## CSE1L Exportin-2 in Macaca mulatta

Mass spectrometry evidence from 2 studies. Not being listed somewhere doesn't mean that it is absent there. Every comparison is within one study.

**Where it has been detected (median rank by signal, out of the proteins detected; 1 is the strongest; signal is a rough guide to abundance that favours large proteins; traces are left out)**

- primary visual cortex; no. 240 of 1200 (1 study)
- entorhinal cortex; no. 270 of 1300 (1 study)
- fallopian tube; no. 750 of 6400 (1 study)
- thymus; no. 790 of 6800 (1 study)
- pituitary gland; no. 950 of 7200 (1 study)
- stomach; no. 980 of 6600 (1 study)
- adrenal gland; no. 1200 of 7100 (1 study)
- hypothalamus; no. 1100 of 6100 (1 study)
- skin of back; no. 1100 of 5300 (1 study)
- spleen; no. 1200 of 6400 (1 study)
- ileocecum; no. 1100 of 5300 (1 study)
- superior temporal gyrus; no. 1300 of 6000 (1 study)
- cecum; no. 1400 of 6500 (1 study)
- uterus; no. 1300 of 4800 (1 study)
- kidney; no. 1500 of 5900 (1 study)
- ovary; no. 1300 of 4400 (1 study)
- hippocampus; no. 1500 of 5800 (1 study)
- aortic arch; no. 1400 of 4800 (1 study)
- thyroid gland; no. 1500 of 5000 (1 study)
- lung; no. 1700 of 6200 (1 study)
- supramarginal gyrus; no. 1700 of 6200 (1 study)
- pancreas; no. 1600 of 5300 (1 study)
- frontal pole; no. 1800 of 6000 (1 study)
- skeletal muscle; no. 1100 of 2000 (1 study)
- heart; no. 1500 of 3300 (1 study)
- facial skin; no. 1800 of 3400 (1 study)
- carotid artery; no. 2100 of 4500 (1 study)
- liver; no. 2200 of 4900 (1 study)
- femoral vein; no. 2100 of 3300 (1 study)

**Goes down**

- elderly (23-27 years) vs juvenile (3 years), in ovary of female rhesus macaques: 1.6× (n=4)